Title: Cricetulus griseus Elongator complex protein 1 (I79_007024)

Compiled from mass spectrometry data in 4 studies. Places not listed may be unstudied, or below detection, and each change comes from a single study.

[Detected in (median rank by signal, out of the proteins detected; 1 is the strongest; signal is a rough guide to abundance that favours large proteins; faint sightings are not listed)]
• V79 cells: no. 320 of 2200 (1 study)
• CHO cells: no. 350 of 1100 (1 study)
• CHO-K1 cells: no. 420 of 910 (1 study)

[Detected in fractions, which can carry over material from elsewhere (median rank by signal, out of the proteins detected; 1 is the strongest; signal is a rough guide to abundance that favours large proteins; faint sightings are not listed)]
• CHO cells, subcellular fractions pooled: no. 860 of 4600 (1 study)